== Mus musculus Plekhf2 (Pleckstrin homology domain-containing family F member 2) ==

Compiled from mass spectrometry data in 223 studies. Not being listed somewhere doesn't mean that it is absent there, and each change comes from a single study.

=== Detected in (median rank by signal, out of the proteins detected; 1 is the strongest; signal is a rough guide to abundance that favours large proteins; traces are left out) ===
* spinal cord macrophages [#1200 of 8400 (1 study)]
* pluripotent stem cells [#1400 of 7000 (1 study)]
* CGR8 cells [#1400 of 6000 (1 study)]
* glomerulus [#1700 of 6300 (3 studies, 1400 to 3400)]
* retina [#1900 of 6700 (4 studies, 1500 to 3300)]
* induced regulatory T cells [#1500 of 3800 (1 study)]
* glomeruli [#2500 of 9700 (1 study)]
* bone marrow pro/pre-B cells [#1600 of 4200 (1 study)]
* kidney glomerulus [#2400 of 8800 (1 study)]
* naive CD4+ T cells [#1800 of 4500 (1 study)]
* gonadal white adipocytes [#2300 of 7600 (1 study)]
* subcutaneous adipose tissue [#2500 of 8700 (1 study)]
* reticulocytes [#1200 of 2000 (1 study)]
* visceral adipose tissue [#2500 of 8700 (1 study)]
* liver sinusoidal endothelial cells [#2200 of 6500 (1 study)]
* embryonic stem cells [#2000 of 5000 (21 studies, middle half 1400 to 2200)]
* blood myeloid cells [#2200 of 6000 (1 study)]
* microglia [#2300 of 6700 (6 studies, 1900 to 4300)]
* spleen B cells [#2200 of 5900 (2 studies, 2000 to 2300)]
* lung neutrophils [#1800 of 4000 (2 studies, 1800 to 1900)]
* BV-2 cells [#2600 of 8100 (1 study)]
* cancer-associated fibroblasts [#2200 of 5500 (1 study)]
* liver endothelial cells [#1900 of 4100 (1 study)]
* intestinal crypts [#2000 of 4100 (1 study)]
* cultured microglia [#2700 of 7000 (1 study)]
* bone marrow neutrophils [#2000 of 4000 (3 studies, 2000 to 2300)]
* Hoxb8-derived macrophages [#2300 of 5100 (2 studies, 2100 to 2500)]
* forearm bone [#2600 of 6400 (1 study)]
* bone marrow [#2800 of 7600 (2 studies, 2300 to 3400)]
* gastruloids [#2300 of 5000 (1 study)]
* bone marrow-derived macrophages [#2600 of 6200 (7 studies, 1700 to 3300)]
* femur [#2600 of 6200 (1 study)]
* marginal zone B cells [#2400 of 4900 (1 study)]
* splenic marginal zone B cells [#2400 of 4900 (1 study)]
* immortalized bone marrow-derived macrophages [#2000 of 3500 (3 studies, 1800 to 2700)]
* spleen [#3100 of 7500 (9 studies, middle half 2700 to 3600)]
* adipose tissue [#2900 of 6500 (1 study)]
* thymus [#3200 of 7900 (2 studies, 2700 to 3700)]
* pelvis [#2800 of 6100 (1 study)]
* spermatogonia [#3100 of 7300 (1 study)]
* lung [#2900 of 6500 (12 studies, middle half 2800 to 3400)]
* synovial fluid cells [#2100 of 3100 (1 study)]
* midbrain [#2600 of 5100 (1 study)]
* B cells [#3000 of 6800 (2 studies, 2400 to 3700)]
* kidney [#3000 of 6600 (12 studies, middle half 2400 to 3300)]
* gonadal adipose tissue [#3000 of 6400 (1 study)]
* blastocyst [#2500 of 4400 (3 studies, 1700 to 2600)]
* calvaria [#2600 of 4600 (1 study)]
* round spermatids [#3200 of 7000 (1 study)]
* epididymal white adipose tissue [#3200 of 6700 (2 studies, 2900 to 3400)]
* activated B cells [#3400 of 7800 (2 studies, 3200 to 3600)]
* leukemia stem cells [#3000 of 6100 (2 studies, 1900 to 4200)]
* hematopoietic progenitor cells [#3200 of 6600 (1 study)]
* mast cells [#3200 of 6600 (1 study)]
* pancreatic cancer organoids [#2900 of 5100 (1 study)]
* heart left ventricle [#2900 of 5100 (2 studies, 2800 to 3000)]
* brown adipose tissue [#3100 of 5700 (4 studies, 2500 to 3400)]
* CD8+ T cells [#3500 of 6900 (6 studies, 2800 to 4600)]
* cortical neurons [#3300 of 6200 (2 studies, 2600 to 4000)]
* alveolar macrophages [#2600 of 4000 (1 study)]
* kidney tubules [#3400 of 6600 (1 study)]
* large intestine [#3600 of 7300 (1 study)]
* alveolar type 2 cells [#2600 of 3700 (1 study)]
* podocytes [#3600 of 7400 (1 study)]
* embryonic cerebral cortex [#3300 of 6200 (2 studies, 3200 to 3500)]
* subcutaneous white adipose tissue [#3300 of 6100 (3 studies, 3000 to 3500)]
* blood progenitor cells [#3900 of 8300 (1 study)]
* lineage-negative bone marrow cells [#2700 of 4000 (1 study)]
* AML cells [#3200 of 5600 (1 study)]
* soleus muscle [#3000 of 4800 (1 study)]
* RAW264.7 cells [#3400 of 6200 (1 study)]
* Hoxb8-derived neutrophils [#2700 of 3900 (1 study)]
* paw skin [#3700 of 6900 (2 studies, 3100 to 4200)]
* preosteoclasts [#3300 of 5600 (1 study)]
* brain endothelial cells [#3300 of 5500 (1 study)]
* Hepa 1-6 cells [#3500 of 6100 (2 studies, 1800 to 5100)]
* pancreatic epithelial cells [#3300 of 5400 (1 study)]
* skeletal muscle [#3600 of 6200 (2 studies, 1600 to 5500)]
* IMG microglial cells [#4000 of 7700 (2 studies, 3600 to 4400)]
* forebrain [#4000 of 7600 (1 study)]
* embryo [#3400 of 5400 (2 studies, 2900 to 3900)]
* spinal cord stem cell cultures [#4100 of 7700 (1 study)]
* splenic red pulp macrophages [#3700 of 6400 (1 study)]
* CD4+ T cells [#4000 of 7100 (6 studies, 1600 to 4700)]
* astrocytes [#3900 of 6800 (2 studies, 3700 to 4100)]
* liver [#3800 of 6500 (23 studies, middle half 3400 to 4400)]
* hepatoma cells [#4400 of 8600 (1 study)]
* stomach [#4200 of 7700 (3 studies, 4100 to 4900)]
* γδT17 cells [#3700 of 6100 (1 study)]
* spermatocytes [#4000 of 7000 (1 study)]
* peritoneal macrophages [#4000 of 6800 (1 study)]
* colon epithelial cells [#4200 of 7300 (2 studies, 3700 to 4600)]
* thoracic aorta [#4300 of 7900 (1 study)]
* intestine [#4300 of 7800 (2 studies, 4200 to 4500)]
* BMA3.1A7 cells [#3600 of 5500 (1 study)]
* heart [#3800 of 5800 (2 studies, 2600 to 4900)]
* hepatocytes [#4300 of 7700 (2 studies, 3600 to 5100)]
* T cells [#4300 of 7400 (1 study)]
* N9 microglia [#4000 of 6300 (1 study)]
* lung adenocarcinoma cells [#3800 of 5500 (1 study)]
* C2C12 cells [#4400 of 7200 (1 study)]
* MutuDC cells [#4200 of 6400 (1 study)]
* lymph node T cells [#4400 of 7000 (1 study)]
* intestinal epithelial cells [#4500 of 7300 (1 study)]
* sciatic nerve [#4400 of 7100 (2 studies, 4400 to 4500)]
* anterior presomitic mesoderm [#4600 of 7500 (1 study)]
* J774A.1 cells [#4100 of 5900 (1 study)]
* colon [#5200 of 9400 (2 studies, 5100 to 5300)]
* pancreas [#4900 of 7900 (1 study)]
* cortical astrocytes [#4500 of 6500 (1 study)]
* posterior presomitic mesoderm [#4800 of 7400 (1 study)]
* testis [#5100 of 8500 (4 studies, 3500 to 5500)]
* embryonic fibroblasts [#4900 of 7700 (7 studies, 3700 to 5900)]
* ovary [#5000 of 7900 (1 study)]
* Th2 cells [#4800 of 7200 (2 studies)]
* somites [#4900 of 7500 (1 study)]
* hippocampus [#4700 of 6700 (1 study)]
* ML-1 cells [#5000 of 7100 (1 study)]
* brain [#6300 of 9400 (3 studies, 5200 to 6300)]

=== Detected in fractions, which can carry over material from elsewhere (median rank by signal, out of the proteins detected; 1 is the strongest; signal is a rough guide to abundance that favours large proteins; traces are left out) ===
* blood plasma, extracellular vesicles [#300 of 1500 (1 study)]
* bone marrow, cytoplasm [#1900 of 7300 (1 study)]
* brain microvessels, microvascular fragments [#2200 of 9100 (1 study)]

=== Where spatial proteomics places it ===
* actin cytoskeleton (UniProt gives early endosome membrane and endoplasmic reticulum) [E14TG2a cells]
* cytoplasm (UniProt gives early endosome membrane and endoplasmic reticulum) [liver]

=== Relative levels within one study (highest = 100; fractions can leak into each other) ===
* kidney 100, liver 45, brain 25
* blastocyst 100, morula 62, 8-cell embryo 53, 4-cell embryo 39, down to MII oocytes 20
* kidney 100, liver 54, brain 33
* kidney 100, bone marrow 91, spleen 78, lung 73, down to brain 24

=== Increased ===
* day 3 vs day 0 of reprogramming, wild-type, in mouse embryonic fibroblasts and early iPSC colonies during reprogramming with Yamanaka factors: 2.6x (n=3)
* day 3 vs day 0 of reprogramming, CYLD-deficient, in mouse embryonic fibroblasts and early iPSC colonies during reprogramming with Yamanaka factors: 2.2x (n=3)
* 2i + LIF medium vs serum + LIF medium, in chromatin purified by SPACE from 46C mouse embryonic stem cells: 2.6x (n=2)
* day 4 neutrophils vs day 0 progenitors, control cells, in neutrophils differentiated from mouse Hoxb8 cells for 4 days vs mouse Hoxb8 cell-derived progenitors, before differentiation: quantified only in d4 control (n=3)
* Foxn1 overexpression vs GFP control, both in normoxia, in cultured mouse keratinocytes co-cultured with dermal fibroblasts: 1.7x
* Foxn1 overexpression vs GFP control, both in hypoxia, in cultured mouse keratinocytes co-cultured with dermal fibroblasts: 1.6x
* poly(I:C) (10 µg/ml, 24 h) vs untrained, in macrophages differentiated in culture from mouse Hoxb8 progenitors with M-CSF: 1.6x (n=4)
* valinomycin vs vehicle, in mouse NIH-3T3 fibroblasts: quantified only in Valinomycin (n=3)
* Pkp2 conditional knockout vs control, in right ventricle of mice: 1.6x (n=5)
* early pachytene vs zygotene spermatocytes, in sorted male germ cells from mouse testis: 1.5x (n=3)

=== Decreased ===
* trametinib plus nintedanib (7 days) vs untreated, in secreted proteins in concentrated culture supernatant of mouse 9091 pancreatic cancer cells: quantified only in 9091 control (n=3)
* activated vs naive, in primary B cells from mouse lymph nodes: 2.1x (n=3)
* LPS and IL-4 (24 h) vs naive, in CD19+ B cells sorted from lymph nodes of adult C57BL/6 mice: 1.5x (n=3)
* anti-CD40 + IL-4 (40 h) vs naive, in B cells purified from lymph nodes of adult C57BL/6 mice: 1.8x (n=3)
* anti-IgM (40 h) vs naive, in B cells purified from lymph nodes of adult C57BL/6 mice: 1.7x (n=3)
* anti-IgM + anti-CD40 (40 h) vs naive, in B cells purified from lymph nodes of adult C57BL/6 mice: 1.9x (n=3)
* anti-IgM + anti-CD40 + IL-4 (40 h) vs naive, in B cells purified from lymph nodes of adult C57BL/6 mice: 1.7x (n=3)
* anti-IgM + IL-4 (40 h) vs naive, in B cells purified from lymph nodes of adult C57BL/6 mice: 1.9x (n=3)
* leukemia with heterozygous mutant IL7R vs control pro/pre-B cells, in sorted CD45-intermediate B220-intermediate IgM-negative pro- and pre-B cell precursors from bone marrow of mice: 1.9x (n=3)
* leukemia with homozygous mutant IL7R vs control pro/pre-B cells, in sorted CD45-intermediate B220-intermediate IgM-negative pro- and pre-B cell precursors from bone marrow of mice: 1.8x (n=3)
* CD3/CD28 activation for 48 h vs non-stimulated, empty vector, in primary CD4+ T cells from mice transduced with an empty vector: 1.7x (n=4)
* CD3/CD28 stimulation for 48 h vs not stimulated, Foxk1 knockout, in CD8+ T cells from wild-type mice: 1.6x (n=4)
* wild-type C. rodentium-attached cells (6 dpi) vs uninfected, in EpCAM+ colonic epithelial cells sorted from distal colon of C57BL/6 mice: 2.6x (n=3)
* CRM12 C. rodentium-attached cells (6 dpi) vs uninfected, in EpCAM+ colonic epithelial cells sorted from distal colon of C57BL/6 mice: 3x (n=3)
* 48 h of epiblast-like cell induction vs untreated, in mouse embryonic stem cells (E14TG2a) differentiated towards epiblast-like cells: 2x (n=4)
* 72 h of epiblast-like cell induction vs untreated, in mouse embryonic stem cells (E14TG2a) differentiated towards epiblast-like cells: 1.5x (n=4)
* epiblast-like cells (48 h differentiation) vs naive embryonic stem cells, both wild type, in epiblast-like cells differentiated for 48 h from mouse J1 embryonic stem cells vs naive mouse J1 embryonic stem cells cultured in 2i/LIF: 1.8x (n=3)
* 48 h vs 0 h, in mouse embryonic stem cell-derived gastruloids: 1.6x (n=3)
* 120 h vs 0 h, in mouse embryonic stem cell-derived gastruloids: 2.1x (n=3)
* 72 h vs 0 h, in mouse embryonic stem cell-derived gastruloids: 2.6x (n=3)
* 96 h vs 0 h, in mouse embryonic stem cell-derived gastruloids: 3.2x (n=3)
* medium from Atg7 knockout adipocytes vs medium from wild type adipocytes, both on high-fat diet, in medium conditioned for 24 h by gonadal white adipose tissue adipocytes from high-fat-diet-fed mice: 1.6x (n=4)
* high-fat diet-induced obesity vs chow-fed control, in inguinal white adipose tissue of adult male C57BL/6J mice: 1.7x (n=5)
* wild-type Citrobacter rodentium infection vs uninfected, in intestinal epithelial cells isolated from the colon of mice: 1.4x (n=2)
* old (24 months) vs young (3 months), in whole lung of C57BL/6 mice: quantified only in young (n=4)

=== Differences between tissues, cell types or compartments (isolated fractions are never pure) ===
* BFP-positive vs reporter-negative cells, in FACS-sorted cells from mouse embryonic stem cell-derived gastruloids: 2.2x higher (n=3)
* kidney vs brain, in Mus musculus: 3.9x higher (n=2)
* kidney vs brain, in Mus musculus: 3x higher (n=2)
* kidney vs liver, ZT7, in Mus musculus nuclear extract: 2.4x higher (n=3)
* liver vs brain, in Mus musculus: 1.6x higher (n=2)
* pDC vs cDC2, in Mus musculus: 1.8x lower (n=4)
* TIS vs parental cell lysate, in Mus musculus T-cell blasts: 16x higher (n=3)
* TIS vs parental cell lysate, in Mus musculus T-cell blasts: 3.6x higher (n=3)

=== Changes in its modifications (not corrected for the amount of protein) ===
* S16 phosphorylation (Q91WB4): etoposide (0.5 µM, 4 h) vs untreated, in mouse embryonic stem cells grown in SILAC medium: 1.8x higher (n=2)
* S16 phosphorylation (Q91WB4): long-acting glucagon analogue vs vehicle, chow diet, in liver of mice: 2.3x higher (n=4)
* S226 phosphorylation (Q91WB4): insulin stimulation vs no insulin, both untreated, in 3T3-L1 adipocytes differentiated in culture from fibroblasts: 6.6x higher (n=4)
* S226 phosphorylation (Q91WB4): insulin (100 nM, 10 min) vs no insulin, in control cells, in mouse 3T3-L1 adipocytes differentiated in culture: 9.2x higher (n=6)
* S226 phosphorylation (Q91WB4): insulin (100 nM, 10 min) vs no insulin, in chronic insulin-treated cells, in mouse 3T3-L1 adipocytes differentiated in culture: 4.7x higher (n=4)
* S226 phosphorylation (Q91WB4): insulin (100 nM, 10 min) vs no insulin, in dexamethasone-treated cells, in mouse 3T3-L1 adipocytes differentiated in culture: 2.7x higher (n=4)
* S226 phosphorylation (Q91WB4): insulin (100 nM, 10 min) vs no insulin, in TNF-treated cells, in mouse 3T3-L1 adipocytes differentiated in culture: 6x higher (n=4); this study has 5 more such comparisons
* S226 phosphorylation (Q91WB4): pilocarpine-induced status epilepticus vs mock treatment, both 24 h after, diazepam given to both, in hippocampus of adult male C57BL/6N mice: 1.8x higher (n=4)
* S226 phosphorylation (Q91WB4): 32 °C vs 37 °C, both in 350 mOsm/l medium, in quiescent primary lung fibroblasts from mice, grown to confluence in culture: 1.5x lower (n=2)